rpmE Large ribosomal subunit protein bL31, Pseudomonas putida

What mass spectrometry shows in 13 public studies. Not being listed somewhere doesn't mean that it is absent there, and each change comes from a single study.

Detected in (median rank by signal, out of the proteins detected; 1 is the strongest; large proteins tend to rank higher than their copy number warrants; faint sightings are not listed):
* cultured cells | no. 640 of 1900 (13 studies, middle half 580 to 1000)

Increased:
* p-coumarate added to D-alanine and L-malate vs D-alanine and L-malate alone, in engineered Pseudomonas putida KT2440 strain grown in M9 minimal medium: 2.3x (n=3)
* gacA E197K and fabB L77P double mutant vs parental strain, both grown in 100 mM acetate, in genome-reduced Pseudomonas putida KT2440 SEM1.4 cells grown on acetate minimal medium: 1.8x (n=4)

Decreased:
* acetate vs glucose as carbon source, in Pseudomonas putida KT2440 wild-type strain cultures: 4.3x (n=3)
* 48 h vs 8 h in deepwell plates, in Pseudomonas putida KT2440 engineered strain 2595: 3.6x (n=3)
* 48 h vs 8 h in tubes, in Pseudomonas putida KT2440 engineered strain 2595: 1.6x (n=3)